# rplO (Large ribosomal subunit protein uL15) in Proteus mirabilis [B4F1K3]

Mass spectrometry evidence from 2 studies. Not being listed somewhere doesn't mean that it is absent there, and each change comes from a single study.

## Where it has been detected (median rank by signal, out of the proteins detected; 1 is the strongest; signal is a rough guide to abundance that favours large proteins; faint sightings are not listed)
  biofilm (Proteus mirabilis with Escherichia coli with Enterococcus faecalis) [#52 of 5700 (1 study)]
  biofilm (Proteus mirabilis with Escherichia coli) [#51 of 5300 (1 study)]
  biofilm (Proteus mirabilis with Enterococcus faecalis) [#66 of 5000 (1 study)]
  cultured cells [#190 of 1700 (1 study)]